== Proteins differing between fresh-frozen rat brain and liver [1-400 of 1603] ==

Brain and liver were taken from the same adult rats, and one half of each organ was snap-frozen and analysed by data-independent acquisition mass spectrometry. The comparison sets brain against liver, so differences reflect the distinct cell types of the two organs.

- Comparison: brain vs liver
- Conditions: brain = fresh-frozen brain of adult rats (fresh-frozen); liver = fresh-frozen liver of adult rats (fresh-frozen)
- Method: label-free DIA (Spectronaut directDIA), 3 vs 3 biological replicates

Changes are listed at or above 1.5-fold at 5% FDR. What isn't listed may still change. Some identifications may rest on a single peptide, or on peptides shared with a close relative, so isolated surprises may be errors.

Of 2282 proteins compared, 839 were higher and 764 lower in “brain” than in “liver”.

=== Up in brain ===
Symbol	Fold change	Consistent replicates
Cnp	190-fold	2/2
Slc25a4	110-fold	2/2
Mbp	96-fold	2/2
Ckb	57-fold	3/3
Atp1b1	50-fold	3/3
Crmp1	45-fold	2/2
Dpysl2	41-fold	3/3
Ldhb	38-fold	3/3
Pkm	32-fold	3/3
Atp1a2	27-fold	3/3
Aldoart2	23-fold	3/3
Sirt2	19-fold	3/3
Gnb1	18-fold	3/3
Nsf	18-fold	3/3
Aldoa	17-fold	3/3
Dnm1	16-fold	3/3
Ahcyl1	15-fold	2/2
Fscn1	14-fold	2/2
Tubb3	14-fold	3/3
Acot7	13-fold	3/3
Stmn1	13-fold	2/2
Tuba1a	12-fold	3/3
Atp2b1	12-fold	3/3
Tubb4a	12-fold	2/2
Tubb2a	11-fold	3/3
Tuba4a	10-fold	3/3
Vamp3	9.7-fold	2/2
Tubb5	9.4-fold	3/3
Atp6v1a	9.1-fold	3/3
Rufy3	9-fold	2/2
Atp6v1b2	8.9-fold	3/3
Marcks	8.9-fold	3/3
Ywhah	8.9-fold	3/3
Atp6v0d1	8.3-fold	3/3
Atp6v1e1	8.3-fold	3/3
Rala	8.1-fold	3/3
Septin7	7.8-fold	3/3
Gng12	7.4-fold	2/2
Ywhaq	7.3-fold	3/3
Psat1	7.2-fold	3/3
Ap2a1	7.2-fold	3/3
Asrgl1	7.2-fold	3/3
Gdi1	7-fold	3/3
Mapk1	7-fold	2/2
Tubb4b	6.8-fold	3/3
Mapk3	6.7-fold	2/2
Atp6v1g2	6.7-fold	2/2
Idh3a	6.7-fold	3/3
Lgalsl	6.5-fold	2/2
Ywhaz	6.1-fold	3/3
Septin3	6.1-fold	2/2
Atp6v1h	6-fold	3/3
Gnb2	5.9-fold	3/3
Idh3B	5.9-fold	3/3
Ywhag	5.7-fold	3/3
Enoph1	5.7-fold	3/3
Cyfip2	5.6-fold	3/3
Atp1a1	5.6-fold	3/3
Arrb1	5.6-fold	3/3
Septin6	5.4-fold	3/3
Epb41l2	5.3-fold	2/2
Rtn3	5.3-fold	2/2
Phgdh	5.3-fold	3/3
Pafah1b2	5.2-fold	2/2
Idh3g	5.1-fold	3/3
Sptan1	5.1-fold	3/3
Napg	5-fold	2/2
Map2k1	5-fold	2/2
Cd81	4.9-fold	3/3
Rac1	4.9-fold	3/3
Dnm1l	4.8-fold	3/3
Prkar2b	4.8-fold	2/2
Coro1a	4.8-fold	3/3
Ap2b1	4.7-fold	3/3
Ywhab	4.7-fold	3/3
Sptbn1	4.6-fold	3/3
Gsn	4.6-fold	3/3
Pitpna	4.6-fold	3/3
Nap1l4	4.6-fold	2/2
Oxr1	4.4-fold	3/3
Gnai2	4.4-fold	3/3
Cfl1	4.4-fold	3/3
Mpi	4.3-fold	2/2
Ap2s1	4.3-fold	2/2
Cs	4.2-fold	3/3
Sptbn2	4.1-fold	3/3
Pcmt1	4.1-fold	3/3
Purb	4.1-fold	3/3
Brk1	4.1-fold	2/2
Aco2	4.1-fold	3/3
Arf3/Arf1	4.1-fold	3/3
Ptpa	4.1-fold	2/2
Impa1	4-fold	3/3
Cirbp	4-fold	3/3
Efhd2	4-fold	3/3
Pafah1b3	4-fold	2/2
Cltc	4-fold	3/3
Septin11	4-fold	3/3
Hras	3.9-fold	3/3
Npepps	3.9-fold	3/3

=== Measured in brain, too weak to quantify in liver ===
Symbol	Replicates detected
Plp1	3/3
S100b	3/3
Gnao1	3/3
Uchl1	3/3
Rab3a	3/3
Vsnl1	3/3
Cplx2	3/3
Aldoc	3/3
Sncb	3/3
Stxbp1	3/3
Snca	3/3
Ppp3ca	3/3
Atp1b2	3/3
Map1lc3b	3/3
Sirpa	3/3
Pygb	3/3
Sh3gl2	3/3
Ckmt1	3/3
Pcp4	3/3
Thy1	3/3
Cntn1	3/3
Gfap	3/3
Stx1b	3/3
Pfkm	3/3
Slc1a2	3/3
Itpr1	3/3
Camk2b	3/3
Syn2	3/3
Nptn	3/3
Omg	3/3
Ak1	3/3
Map1b	3/3
Vamp2	3/3
Calb1	3/3
Slc1a3	3/3
Calb2	3/3
Bcan	3/3
Syt1	3/3
Rab3c	3/3
Gpcpd1	3/3
Syn1	3/3
Camk2a	3/3
Eno2	3/3
Pfn2	3/3
Gng3	3/3
Bin1	3/3
Mapre3	3/3
Mag	3/3
Cd9	3/3
Hapln1	3/3
Ncam1	3/3
Slc4a4	3/3
Slc6a11	3/3
Vcan	3/3
Mapt	3/3
Abcb6	3/3
Hpca	3/3
Gpm6a	3/3
Ncdn	3/3
Map1lc3a	3/3
Pea15	3/3
Atp2b2	3/3
Igsf8	3/3
LOC500846	3/3
Amph	3/3
Syp	3/3
Ntm	3/3
Tubb2b	3/3
Gls	3/3
Gja1	3/3
Palm	3/3
Scrn1	3/3
Stx1a	3/3
Snap91	3/3
Nup85	3/3
Nefh	3/3
Cd59	3/3
Cldn11	3/3
Ppp3cb	3/3
Bcas1	3/3
Rhob	3/3
Pfkp	3/3
Hpcal1	3/3
Dpysl4	3/3
GLTP	3/3
Slc12a5	3/3
Septin5	3/3
Cadm4	3/3
Nfasc	3/3
Atp6v1c1	3/3
Tagln3	3/3
Atp6v1f	3/3
Pvalb	3/3
Ckm	3/3
Cadm3	3/3
Cadps	3/3
Gnaq	3/3
Phyhip	3/3
Epb41l3	3/3
Sv2a	3/3

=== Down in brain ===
Gene	Fold change	Consistent replicates
Fabp1	170-fold	2/2
Ca3	120-fold	3/3
Cth	93-fold	2/2
Cps1	56-fold	2/2
Cat	47-fold	3/3
Ass1	43-fold	2/2
Hmgcs2	39-fold	3/3
Bhmt	34-fold	2/2
Cyb5a	32-fold	3/3
Pcbd1	30-fold	2/2
LOC500473	29-fold	3/3
Ephx1	28-fold	3/3
Acaa2	26-fold	3/3
Amacr	26-fold	2/2
Rida	25-fold	3/3
Acsl1	21-fold	3/3
Pecr	21-fold	3/3
Phyh	21-fold	2/2
Comt	21-fold	3/3
Krt18	21-fold	2/2
Hsd11b1	21-fold	3/3
Tkfc	16-fold	3/3
Selenbp1	15-fold	3/3
Acadm	15-fold	3/3
Sord	14-fold	3/3
Acaa1a	14-fold	3/3
Acsl5	13-fold	2/2
Stard10	13-fold	3/3
P4hb	13-fold	3/3
Ak2	13-fold	3/3
Asl	12-fold	3/3
Csad	12-fold	3/3
Gstm2	12-fold	3/3
Fah	12-fold	3/3
Aldh4a1	11-fold	3/3
Acsl6	11-fold	2/2
Nsdhl	10-fold	3/3
Gsta3	10-fold	3/3
Hadh	9.9-fold	3/3
Suox	9.9-fold	3/3
Dhrs4	9.9-fold	2/2
Gpx1	9.5-fold	3/3
Decr1	9.4-fold	3/3
Gstz1	9.4-fold	3/3
Acad10	9.3-fold	3/3
Aldh6a1	9-fold	3/3
Bdh1	8.8-fold	3/3
Aldh1l1	8.8-fold	3/3
Nit2	8.6-fold	3/3
Eci1	8.6-fold	3/3
Gstm1	8.5-fold	3/3
Grhpr	8.5-fold	3/3
Aldh1l2	8.5-fold	3/3
Abhd14b	8.2-fold	3/3
Etfb	8.1-fold	3/3
Tst	8.1-fold	3/3
Aldh3a2	8-fold	3/3
Acadl	7.8-fold	3/3
Apoc3	7.6-fold	2/2
Aldh9a1	7.5-fold	3/3
Pdia4	7.5-fold	3/3
Eci3	7.5-fold	3/3
Idh1	7.5-fold	3/3
Kyat3	7.3-fold	3/3
Acads	7.3-fold	3/3
Pgrmc1	7.2-fold	3/3
Scp2	7.1-fold	3/3
Abcg3	7.1-fold	2/2
Hp	7-fold	3/3
Hdhd3	6.9-fold	2/2
Mat2a	6.9-fold	3/3
Dcxr	6.8-fold	2/2
Bphl	6.7-fold	3/3
Gbe1	6.6-fold	3/3
Coq8a	6.6-fold	2/2
Alad	6.5-fold	3/3
Ahcy	6.4-fold	3/3
Echs1	6.4-fold	3/3
Etfa	6.3-fold	3/3
Aldh7a1	6.3-fold	3/3
Ddt	6.3-fold	2/2
Suclg2	6.3-fold	3/3
Adhfe1	6-fold	2/2
Rrbp1	5.8-fold	3/3
Aldh1a1	5.8-fold	3/3
Dhtkd1	5.7-fold	2/2
Ssr1	5.7-fold	2/2
Lman1	5.5-fold	3/3
Ttr	5.5-fold	3/3
Ugp2	5.3-fold	3/3
Hsd17b4	5.3-fold	3/3
Q5U2Q3	5.3-fold	3/3
Retsat	5.2-fold	3/3
Gcdh	5.2-fold	3/3
Apoa2	5.1-fold	3/3
Amt	5.1-fold	2/2
Hspa5	5-fold	3/3
Fdps	5-fold	3/3
Etfdh	4.9-fold	3/3
Tgm2	4.8-fold	2/2

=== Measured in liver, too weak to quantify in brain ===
Symbol	Replicates detected
Otc	3/3
Rgn	3/3
Gsta1	3/3
Sult1a1	3/3
Gsta2	3/3
Ces1d	3/3
Arg1	3/3
Hpd	3/3
Pah	3/3
Tmt1b	3/3
Aldh8a1	3/3
Hoga1	3/3
Pklr	3/3
Cyp2d1	3/3
Rdh16	3/3
AC114845.1	3/3
Mat1a	3/3
Akr1d1	3/3
Sult1e1	3/3
Hsd17b2	3/3
Glyatl1	3/3
Ugt1a7c	3/3
Dmgdh	3/3
Akr1c9	3/3
Fbp1	3/3
Akr7a3	3/3
Acsm1	3/3
Acox2	3/3
Uox	3/3
Ugt2b15	3/3
Fmo3	3/3
Rdh7	3/3
Dpys	3/3
Hsd3b5	3/3
Pon1	3/3
Dnajc3	3/3
Cyp2d26	3/3
Ftcd	3/3
Akr1c13	3/3
Sult1b1	3/3
Echdc3	3/3
Cyp2b3	3/3
Sult2a1	3/3
Bhmt2	3/3
Cyp2c11	3/3
Sec14l4	3/3
Urah	3/3
Cyp2a1	3/3
Ugt1a1	3/3
Agxt2	3/3
Amdhd1	3/3
Gnmt	3/3
Sult1c3	3/3
Sardh	3/3
Ces2a	3/3
Upb1	3/3
LOC120093108	3/3
Cyp2e1	3/3
Hsd17b13	3/3
Ctsc	3/3
Aox3	3/3
Pon3	3/3
Hgd	3/3
Uroc1	3/3
Pbld	3/3
Creg1	3/3
Agmat	3/3
Glyat	3/3
Baat	3/3
Akr1c12	3/3
Cyp3a18	3/3
Cyp2d3	3/3
Aspdh	3/3
Apob	3/3
Hao1	3/3
Tuba1c	3/3
Ugt2b37	3/3
Ugdh	3/3
Ugt2b34	3/3
Cyp2c6	3/3
Kynu	3/3
Acss3	3/3
Ttc36	3/3
Cyp2c23	3/3
Asgr1	3/3
Slc2a2	3/3
Acad11	3/3
P81828	3/3
Acox3	3/3
Ugt2b	3/3
Xylb	3/3
Slc27a2	3/3
Hal	3/3
Fmo1	3/3
Hao2	3/3
Qprt	3/3
Tymp	3/3
Acnat2	3/3
Dhfr	3/3
Xdh	3/3

Myelin proteins (CNPase, myelin basic protein, proteolipid protein) and synaptic machinery such as syntaxin-binding protein 1, synucleins, complexin-2, Rab3a and synaptotagmin-2 are higher in or confined to brain. Liver retains urea-cycle enzymes, amino acid catabolism (phenylalanine hydroxylase, 4-hydroxyphenylpyruvate dioxygenase), peroxisomal lipid enzymes and the bile acid transporter Slc10a1.